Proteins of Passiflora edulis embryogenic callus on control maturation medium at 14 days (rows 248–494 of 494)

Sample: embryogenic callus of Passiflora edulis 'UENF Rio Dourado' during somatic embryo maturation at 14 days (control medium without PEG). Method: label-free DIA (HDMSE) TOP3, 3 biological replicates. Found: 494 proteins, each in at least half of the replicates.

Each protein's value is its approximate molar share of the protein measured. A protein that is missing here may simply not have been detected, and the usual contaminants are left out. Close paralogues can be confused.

LOC100784434 (Phospholipase D) [I1M5T2]: 0.12%; GLYMA_01G057100 (UDP-glucose 6-dehydrogenase) [I1J5Y9]: 0.11%; LOC100813116 (26S proteasome regulatory subunit RPN11) [I1M1N6]: 0.11%; LOC100792394 (Fructose-bisphosphate aldolase) [I1M6D5]: 0.11%; LOC100809706 (Peptidase A1 domain-containing protein) [A0A0R0ENW6]: 0.11%; GLYMA_08G224500 (AAA domain-containing protein) [A0A0R4J3Y6]: 0.11%; LOC100777078 (26S proteasome non-ATPase regulatory subunit 2 homolog) [I1LS70]: 0.11%; ALDH2C8 (Aldedh domain-containing protein) [I1L4H0]: 0.11%; ADF1 (Actin depolymerizing factor 1) [C6SVF1]: 0.11%; AAT (Aspartate aminotransferase) [I1K999]: 0.11%; LOC100818379 (Succinate dehydrogenase [ubiquinone] flavoprotein subunit, mitochondrial) [I1LHR8]: 0.11%; LOC100805113 (NAD(P)H dehydrogenase (quinone)) [C6TD38]: 0.11%; LOC100778357 (UDP-arabinopyranose mutase) [I1LWV7]: 0.11%; GLYMA_15G088000 (Heat shock 70 kDa protein) [A0A0R0FY49]: 0.11%; GLYMA_16G014100 (Pectinesterase) [I1MK76]: 0.1%; LOC100807615 (Pyruvate kinase) [I1KMC2]: 0.1%; LOC100789879 (Acetohydroxy-acid reductoisomerase) [I1LSB5]: 0.1%; LOC100803035 (L-lactate dehydrogenase) [I1MUZ7]: 0.1%; LOC100810291 (Proteasome endopeptidase complex) [I1KXF2]: 0.1%; GLYMA_09G050700 (Haloacid dehalogenase-like hydrolase domain-containing protein 3) [I1L152]: 0.1%; LOC100790557 (Thioredoxin reductase) [K7LNQ6]: 0.1%; GLYMA_19G258000 (Ras-related protein RABA3) [I1NCP1]: 0.1%; GLYMA_03G262800 (AAA domain-containing protein) [I1JS67]: 0.1%; GLYMA_19G242200 (Proteasome subunit beta) [I1NC66]: 0.099%; LOC100808189 (Clathrin heavy chain) [A0A0R0L7Y1]: 0.099%; LOC100790425 (26S proteasome non-ATPase regulatory subunit 1 homolog) [K7KRH2]: 0.099%; Q948P5 (Ferritin-4, chloroplastic): 0.097%; GLYMA_05G240700 (Aspartate-semialdehyde dehydrogenase) [I1K5I3]: 0.097%.
GLYMA_06G101500 (14_3_3 domain-containing protein) [I1K9V8]: 0.096%; LOC100802881 (Pectinesterase) [K7K5X8]: 0.096%; LOC100783650 (AAA domain-containing protein) [A0A0R0EW30]: 0.095%; GLYMA_05G167800 (Guanosine nucleotide diphosphate dissociation inhibitor) [A0A0R0K398]: 0.095%; LOC100500691 (4-hydroxy-4-methyl-2-oxoglutarate aldolase) [A0A0R0FDV1]: 0.094%; LOC100813658 (Ig-like domain-containing protein) [I1M5L8]: 0.093%; LOC100777553 (mitochondrial processing peptidase) [I1N1W7]: 0.092%; LOC100802610 (PCI domain-containing protein) [A0A0R0JQT2]: 0.092%; LOC100807796 (Aminotran_1_2 domain-containing protein) [I1KQU2]: 0.09%; LOC100807342 (Glyceraldehyde-3-phosphate dehydrogenase) [C6TD56]: 0.09%; GLYMA_08G223600 (Glucose-6-phosphate 1-epimerase) [K7L853]: 0.09%; GLYMA_20G167600 (40S ribosomal protein S18) [A0A0R0EC54]: 0.089%; GLYMA_05G209200 (Puromycin-sensitive aminopeptidase) [A0A0R0K6W2]: 0.089%; LOC100797805 (CCT-beta) [I1LRE4]: 0.088%; GLYMA_14G067000 (ATPase_AAA_core domain-containing protein) [I1M841]: 0.088%; PPC16 (Phosphoenolpyruvate carboxylase, housekeeping isozyme) [Q02909]: 0.087%; CYP16 (Peptidyl-prolyl cis-trans isomerase) [A0A0R0JER2]: 0.087%; LOC100785490 (Superoxide dismutase) [A5JVZ7]: 0.085%; TUBB2 (Tubulin beta-2 chain) [P12460]: 0.084%; LOC100798459 (Triosephosphate isomerase, chloroplastic) [C6TK33]: 0.084%; LOC100797380 (Proteasome subunit alpha type) [I1MXX5]: 0.084%; LOC100809943 (T-complex protein 1 subunit zeta) [I1KZK2]: 0.084%; accC-2 (Biotin carboxylase) [O23960]: 0.084%; LOC100806458 (Non-reducing end alpha-L-arabinofuranosidase) [I1JMY1]: 0.083%; ALDH12A3 (Aldedh domain-containing protein) [I1MTR0]: 0.083%; GLYMA_07G048300 (Inorganic diphosphatase) [I1KHM5]: 0.083%; LOC100807194 (acetyl-CoA C-acyltransferase) [A0A0R0EJP3]: 0.082%; GLYMA_03G055500 (Peptidase_M24 domain-containing protein) [I1JLC4]: 0.082%.
LOC100305650 (small monomeric GTPase) [C6SW20]: 0.081%; LOC100819151 (Isocitrate dehydrogenase) [I1K1I6]: 0.081%; LOC100802514 (AAA domain-containing protein) [I1MXZ0]: 0.081%; GLYMA_10G156900 (Glycinamide ribonucleotide synthetase) [K7LJM6]: 0.08%; LOC100784639 (Guanosine nucleotide diphosphate dissociation inhibitor) [I1KSQ3]: 0.079%; LOC100804624 (Xylose isomerase) [A0A0R0F8Z5]: 0.079%; LOC100782067 (Prolyl-tRNA synthetase) [I1NBI4]: 0.078%; GLYMA_09G173500 (Prohibitin) [I1L437]: 0.078%; LOC100811326 (Isocitrate dehydrogenase) [I1LZ93]: 0.078%; LOC100819843 (NAD(P)-bd_dom domain-containing protein) [C6TKZ2]: 0.077%; TEFS1 (Elongation factor 1-alpha) [P25698]: 0.077%; GLYMA_13G095000 (Xyloglucan endotransglucosylase/hydrolase) [A0A0R0GVM5]: 0.076%; LOC100780914 (Cytochrome b5 heme-binding domain-containing protein) [I1L386]: 0.076%; LOC100780329 (RRM domain-containing protein) [I1KM24]: 0.075%; GLYMA_03G092700 (Glyceraldehyde-3-phosphate dehydrogenase) [I1JMB4]: 0.075%; LOC100805303 (Threonine synthase) [I1MD26]: 0.075%; LOC100499632 (Eukaryotic translation initiation factor 5A) [I1JWR4]: 0.075%; LOC100783293 (AAA domain-containing protein) [A0A0R4J439]: 0.075%; GLYMA_13G207900 (dihydroxy-acid dehydratase) [I1M137]: 0.075%; LOC100785835 (PCI domain-containing protein) [C6T763]: 0.073%; LOC100777056 (Cytochrome c domain-containing protein) [C6TIQ7]: 0.073%; LOC100781250 (Pyruvate dehydrogenase E1 component subunit alpha) [I1KXM1]: 0.072%; LOC100775804 (Uncharacterized protein) [I1LK56]: 0.072%; GLYMA_05G214000 (6-phosphogluconate dehydrogenase, decarboxylating) [A0A0R0K737]: 0.072%; LOC548033 (Beta-ketoacyl-[acyl-carrier-protein] synthase III) [Q9M4R7]: 0.071%; LOC100779791 (T-complex protein 1 subunit eta) [I1M7B9]: 0.07%; LOC100813909 (Eukaryotic translation initiation factor 6) [I1L3P5]: 0.07%; GLYMA_20G239600 (small monomeric GTPase) [I1NJ52]: 0.069%.
LOC100794481 (Ribonuclease) [I1KBV2]: 0.069%; GS1alpha (Glutamine synthetase) [I1L431]: 0.068%; GLYMA_08G015900 (Puromycin-sensitive aminopeptidase) [A0A0R0IPA5]: 0.068%; LOC100801141 (Pectinesterase) [I1NBU8]: 0.067%; LOC100813542 (3-hydroxyacyl-CoA dehydrogenase) [I1MRJ8]: 0.067%; LOC100813552 (Fumarate hydratase) [I1JBJ2]: 0.067%; LOC100807617 (PKS_ER domain-containing protein) [I1ME21]: 0.067%; LOC100813370 (T-complex protein 1 subunit gamma) [I1L3P6]: 0.067%; LOC100809452 (Glucose-6-phosphate isomerase) [I1JGY5]: 0.067%; LOC100816539 (Ig-like domain-containing protein) [I1KV87]: 0.067%; LOC100793008 (S-(hydroxymethyl)glutathione dehydrogenase) [I1L8I0]: 0.066%; GLYMA_08G050100 (T-complex protein 1 subunit delta) [I1KQG0]: 0.065%; LOC100790952 (Succinate--CoA ligase) [I1LYN0]: 0.064%; LOC100775298 (GTP-binding nuclear protein) [C6TFN5]: 0.064%; LOC100499665 (Small ribosomal subunit protein uS11) [A0A0R0KW03]: 0.064%; LEA-1 (Late-embryogenesis abundant protein 1) [C6TLT7]: 0.064%; LOC100306559 (PHB domain-containing protein) [I1LWI3]: 0.063%; GLYMA_12G010300 (WD_REPEATS_REGION domain-containing protein) [A0A0R0H948]: 0.063%; LOC100790826 (Tr-type G domain-containing protein) [K7MDZ1]: 0.063%; LOC100817492 (E1 ubiquitin-activating enzyme) [K7LR00]: 0.063%; LOC100796195 (UVR domain-containing protein) [I1JXP9]: 0.062%; GLYMA_07G046000 (Pectinesterase) [K7KZN7]: 0.061%; LOC100807267 (Transaldolase) [I1KZJ2]: 0.061%; LOC100809534 (Ribonuclease) [I1K565]: 0.06%; LOC100306364 (CBS domain-containing protein) [I1JHP9]: 0.06%; P37228 (Malate dehydrogenase, glyoxysomal): 0.06%; GLYMA_05G022200 (Chaperone protein ClpB1) [A0A0R0K0U9]: 0.06%; LOC100800668 (PKS_ER domain-containing protein) [I1MAE6]: 0.06%.
GLYMA_01G081900 (Dihydrolipoamide acetyltransferase component of pyruvate dehydrogenase complex) [A0A0R0LFB4]: 0.058%; LOC100776634 (Peptidase_M3 domain-containing protein) [I1J4X9]: 0.057%; LOC100782166 (ATP-dependent 6-phosphofructokinase) [I1KV07]: 0.057%; LOC100781743 (RNA helicase) [A0A0R0JVZ4]: 0.056%; LOC100796232 (RNA helicase) [A0A0R0JKX7]: 0.056%; LOC100789951 (Glyceraldehyde-3-phosphate dehydrogenase) [I1MM44]: 0.055%; LOC100794913 (HATPase_c domain-containing protein) [I1JJQ4]: 0.055%; LOC100306707 (UBC core domain-containing protein) [I1LV61]: 0.055%; LOC100805448 (S-adenosylmethionine synthase) [I1LZ62]: 0.055%; GLYMA_10G139500 (Peptidyl-prolyl cis-trans isomerase) [A0A0R0I194]: 0.055%; SAC3 (Actin-3) [P02580]: 0.054%; LOC100819623 (Protein phosphatase 2A structural subunit) [I1LEY1]: 0.054%; LOC100792252 (33 kDa subunit of oxygen evolving system of photosystem II) [I1MNK0]: 0.054%; GLYMA_02G124500 (HATPase_c domain-containing protein) [I1JEL6]: 0.054%; LOC100499625 (Aconitate hydratase) [I1J8H1]: 0.054%; LOC100805602 (Ubiquitin carboxyl-terminal hydrolase) [I1LSZ2]: 0.054%; GLYMA_16G001700 (Uncharacterized protein) [I1MJT7]: 0.054%; GLYMA_11G213000 (Glutamate decarboxylase) [I1LM82]: 0.053%; LOC100799034 (6-phosphogluconate dehydrogenase, decarboxylating) [I1N6I4]: 0.053%; 19-1-5 (Xyloglucan endotransglucosylase/hydrolase) [A0A0R0FJ96]: 0.053%; GLYMA_11G141200 (NAD(P)-bd_dom domain-containing protein) [A0A368UHG2]: 0.052%; GLYMA_02G244000 (Glutamine synthetase) [A0A0R4J2T4]: 0.051%; CDC48 (Cell division cycle protein 48 homolog) [P54774]: 0.05%; LOC100812548 (H(+)-exporting diphosphatase) [I1NF01]: 0.05%; LOC100808771 (D-3-phosphoglycerate dehydrogenase) [I1NFX7]: 0.05%; HOP1 (Hsp70-Hsp90 organizing protein 1) [Q43468]: 0.05%; GLYMA_13G097900 (Plasma membrane ATPase) [I1LVP7]: 0.049%; LOC100791696 (Glutamate decarboxylase) [I1MBS2]: 0.049%.
LOC100794803 (Aconitate hydratase) [I1LU53]: 0.049%; LOC100784312 (Serine/threonine-protein phosphatase) [I1J5H2]: 0.049%; LOC100796009 (Formate dehydrogenase, mitochondrial) [I1N5R9]: 0.048%; LOC100807416 (HATPase_c domain-containing protein) [I1M6E1]: 0.048%; RCAbeta (Beta-form rubisco activase) [C6T859]: 0.048%; GLYMA_12G037400 (Fructose-bisphosphate aldolase) [I1LPX6]: 0.047%; CYP14 (Peptidyl-prolyl cis-trans isomerase) [C6TJK9]: 0.047%; LOC100801611 (Elongation factor 1-alpha) [A0A0R0FM97]: 0.046%; LOC100778301 (UDP-arabinopyranose mutase) [I1JWM4]: 0.046%; LOC100799082 (RNA helicase) [A0A0R0J4Q6]: 0.046%; LOC100803230 (Galactokinase) [I1MRT3]: 0.046%; GSA1 (Glutamate-1-semialdehyde 2,1-aminomutase, chloroplastic) [P45621]: 0.045%; GLYMA_20G249300 (Peptidyl-prolyl cis-trans isomerase) [I1NJE9]: 0.045%; GLYMA_03G168700 (S-(hydroxymethyl)glutathione dehydrogenase) [I1JP98]: 0.044%; GLYMA_08G032900 (Histidine kinase/HSP90-like ATPase domain-containing protein) [K7L4Q3]: 0.043%; LOC100778752 (PfkB domain-containing protein) [I1MQ49]: 0.042%; GLYMA_17G156900 (Tubulin alpha chain) [A0A368UHL7]: 0.041%; GLYMA_11G175200 (Peptidyl-prolyl cis-trans isomerase) [A0A0R0HSJ5]: 0.04%; LOC100795309 (Uncharacterized protein) [I1LJE5]: 0.04%; LOC100789362 (Coatomer subunit gamma) [I1LQ46]: 0.04%; GLYMA_14G026400 (Citrate synthase) [I1M6V7]: 0.04%; LOC547631 (Cysteine synthase) [Q8W1A0]: 0.039%; GLYMA_17G124500 (Tr-type G domain-containing protein) [A0A0R0FCD2]: 0.039%; LOC100776969 (Pectinesterase) [I1MHL4]: 0.039%; LOC100776752 (Pectinesterase) [I1KAS1]: 0.038%; LOC100815745 (DUF89 domain-containing protein) [K7N4U9]: 0.038%; LOC100802032 (Ferredoxin--NADP reductase, chloroplastic) [A0A0R4J4B4]: 0.038%; LOC100814078 (Malate dehydrogenase) [I1MTU1]: 0.038%.
CYP7 (Peptidyl-prolyl cis-trans isomerase) [A0A0R4J318]: 0.037%; LOC100789747 (Ras-related protein RABA1f) [I1KEV3]: 0.037%; LOC100796464 (Uncharacterized protein) [A0A0R0LDJ9]: 0.037%; LOC100811437 (Aminopeptidase) [I1JTY8]: 0.037%; LOC100800904 (Ligase_CoA domain-containing protein) [I1L0Q8]: 0.037%; gdh1 (Glutamate dehydrogenase) [Q5F2M9]: 0.036%; LOC100777528 (Glycine cleavage system P protein) [I1MXB2]: 0.036%; LOC100800696 (mitochondrial processing peptidase) [I1MM85]: 0.036%; GLYMA_17G027700 (3-hydroxyacyl-CoA dehydrogenase) [I1MRK1]: 0.035%; LOC100797267 (IBB domain-containing protein) [I1NJ48]: 0.034%; GLYMA_06G015900 (Glyceraldehyde-3-phosphate dehydrogenase) [I1K7A8]: 0.034%; LOC100782567 (Malate dehydrogenase) [I1LCM5]: 0.034%; LOC100790560 (ATP citrate synthase) [K7MZR8]: 0.033%; LOC102667572 (Heat shock protein 70) [K7L2A2]: 0.033%; GLYMA_15G163500 (Peroxidase) [A0A0R0GAY5]: 0.032%; LOC100812341 (S-adenosylmethionine synthase) [I1JQV8]: 0.032%; GLYMA_14G003400 (Chlorophyll a-b binding protein, chloroplastic) [I1M657]: 0.032%; LOC100790356 (Heat shock 70 kDa protein) [I1JGR5]: 0.032%; LOC100818441 (Glucose-6-phosphate isomerase) [I1K9N4]: 0.03%; LOC100798125 (Importin subunit alpha) [I1JR71]: 0.03%; GLYMA_09G154700 (Chlorophyll a-b binding protein, chloroplastic) [A0A0R0I8Z5]: 0.03%; GLYMA_11G180900 (CN hydrolase domain-containing protein) [A0A0R0HW00]: 0.03%; P12471 (Chlorophyll a-b binding protein, chloroplastic): 0.03%; LOC100789705 (ATP synthase subunit beta) [I1NFS4]: 0.029%; atpB (ATP synthase subunit beta, chloroplastic) [Q2PMV0]: 0.029%; GLYMA_14G215900 (PfkB domain-containing protein) [K7M8F8]: 0.029%; LOC100816776 (STI1 domain-containing protein) [I1LGM2]: 0.029%; LOC100796117 (Malic enzyme) [I1J4J8]: 0.029%.
LOC100787913 (Dynamin-related protein 5A) [I1LG73]: 0.028%; GLYMA_13G028200 (Photosystem II protein D1) [A0A0R0GHN3]: 0.028%, detected in 2 of 3; GLYMA_14G213300 (Glutamine synthetase) [A0A0R0GFV1]: 0.028%; GLYMA_18G290600 (Uncharacterized protein) [K7MVD7]: 0.028%; GLYMA_01G028900 (ATP citrate synthase) [I1J574]: 0.027%; LOC100807439 (Uncharacterized protein) [I1KSD7]: 0.027%; GLYMA_08G014200 (Tubulin beta chain) [I1KPA1]: 0.027%; LOC100801250 (Glutamate dehydrogenase) [I1J9Q7]: 0.026%; LOC100499635 (Serine hydroxymethyltransferase) [C6ZJZ0]: 0.025%; LOC100793264 (Aconitate hydratase) [K7KYB2]: 0.025%; LOC100797925 (Pyrophosphate--fructose 6-phosphate 1-phosphotransferase subunit beta) [I1KZW7]: 0.025%; LOC100791514 (Malic enzyme) [K7M921]: 0.025%; LOC100796862 (Uncharacterized protein) [I1JDU7]: 0.025%; LOC100803527 (Pectinesterase) [I1KGU9]: 0.025%; psbC (Photosystem II CP43 reaction center protein) [Q2PMT9]: 0.024%; GLYMA_06G024100 (Tubulin beta chain) [I1K7J4]: 0.024%; psbD (Photosystem II D2 protein) [Q2PMT8]: 0.024%; LOC100777507 (Phosphoenolpyruvate carboxykinase (ATP)) [I1J6V7]: 0.023%; GLYMA_05G157800 (Uncharacterized protein) [A0A368ULC4]: 0.023%; LOC100499781 (40S ribosomal protein S15) [C6SWG3]: 0.023%; LOC100783333 (Uncharacterized protein) [I1K0U9]: 0.021%; GLYMA_16G218500 (Glutamate decarboxylase) [I1MQM4]: 0.02%; LOC100818219 (Malic enzyme) [A0A0R0K5X0]: 0.018%; GLYMA_U025400 (Epimerase domain-containing protein) [A0A0R0EFU3]: 0.018%; PEPC4 (Phosphoenolpyruvate carboxylase) [Q6Q2Z8]: 0.017%; GLYMA_12G079200 (Uncharacterized protein) [K7LTM9]: 0.017%; GLYMA_15G133200 (FAD-binding PCMH-type domain-containing protein) [K7MB53]: 0.016%; LOC102665651 (Pectinesterase) [I1L1W5]: 0.015%.
GLYMA_14G189400 (Fructose-bisphosphate aldolase) [I1MB71]: 0.015%; GLYMA_09G203500 (Phosphoenolpyruvate carboxykinase (ATP)) [I1L4W3]: 0.015%; GLYMA_16G044900 (Glyceraldehyde-3-phosphate dehydrogenase) [I1ML66]: 0.015%; LOC100808333 (Rfls8 protein) [G3ECQ7]: 0.014%; GLYMA_02G241100 (UTP--glucose-1-phosphate uridylyltransferase) [A0A0R0L0W8]: 0.014%; LOC100802280 (UDP-glucose 6-dehydrogenase) [I1LWR5]: 0.012%; GLYMA_01G026700 (Aminotran_1_2 domain-containing protein) [I1J547]: 0.012%; LOC100790112 (UTP--glucose-1-phosphate uridylyltransferase) [I1MBR7]: 0.011%; psbB (Photosystem II CP47 reaction center protein) [Q2PMQ9]: 0.011%; LOC100775586 (PfkB domain-containing protein) [I1LC17]: 0.0095%; LOC100812398 (Triosephosphate isomerase, chloroplastic) [I1LZA5]: 0.0094%; LOC100777691 (Pectinesterase) [I1J771]: 0.009%, detected in 2 of 3; RCA03 (ATPase_AAA_core domain-containing protein) [A0A0R0KFL3]: 0.008%; GLYMA_17G188100 (Meth_synt_2 domain-containing protein) [A0A0R0FQE0]: 0.0076%; LOC100813592 (Pectinesterase) [K7MZI8]: 0.0074%; GLYMA_08G054000 (Tubulin beta chain) [A0A0R0IHF9]: 0.0073%; GLYMA_01G054000 (eIF-5a domain-containing protein) [C6T3J1]: 0.0047%, detected in 2 of 3; LOC100777674 (RuBisCO large subunit-binding protein subunit beta, chloroplastic) [I1KU96]: 0.0044%; psaC (Photosystem I iron-sulfur center) [Q2PMN3]: 0.0038%, detected in 2 of 3; LOC100803925 (Phosphopyruvate hydratase) [I1L3K7]: 0.0036%; CYP2 (Peptidyl-prolyl cis-trans isomerase 2) [A0A0R0H9T5]: 0.0033%; LOC100792319 (Pectinesterase) [K7KGC5]: 0.0021%, detected in 2 of 3; LOC100780392 (UBA_e1_C domain-containing protein) [A0A0R0EWS1]: 0.0017%.